# EPS8L2 – EPS8 like 2, Sus scrofa

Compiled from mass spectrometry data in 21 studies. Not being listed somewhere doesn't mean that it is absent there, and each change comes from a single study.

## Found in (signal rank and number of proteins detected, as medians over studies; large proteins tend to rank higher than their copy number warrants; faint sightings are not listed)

• IPEC-J2 cells | #99 of 2000 (1 study)
• IPEC-J2 cells (Sus scrofa with Salmonella enterica) | #130 of 2100 (1 study)
• jejunum | #520 of 3500 (1 study)
• duodenum | #560 of 3500 (1 study)
• kidney | #590 of 3300 (1 study)
• ileum | #650 of 3300 (1 study)
• pancreatic ductal organoids | #1000 of 8300 (1 study)
• stomach pylorus | #770 of 3000 (1 study)
• lung | #1200 of 4600 (1 study)
• lung | #1200 of 4200 (2 studies, 820 to 1500)
• breast | #880 of 2200 (1 study)
• anterior pituitary cells | #1500 of 6400 (1 study)
• stomach fundus | #940 of 2400 (1 study)
• liver | #1200 of 3700 (2 studies, 1200 to 1300)
• proximal colon | #1300 of 3500 (1 study)
• distal colon | #1300 of 3200 (1 study)
• jejunum | #880 of 1300 (1 study)
• cecum | #1400 of 3500 (1 study)
• pancreas | #2200 of 6500 (2 studies, 2000 to 2400)
• lung lower lobe | #1600 of 3200 (1 study)
• lung upper lobe | #1600 of 2900 (1 study)
• endometrium | #2200 of 5100 (1 study)
• pituitary gland | #3100 of 6400 (1 study)

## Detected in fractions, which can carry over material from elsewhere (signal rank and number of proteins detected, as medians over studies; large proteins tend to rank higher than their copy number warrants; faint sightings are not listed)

• seminal plasma, extracellular vesicles | #150 of 1700 (3 studies, 140 to 220)
• kidney, cytosol | #400 of 1600 (1 study)

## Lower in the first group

• jejunum of 7-day-old piglets; PEDV infection vs uninfected control: 1.6× (n=7)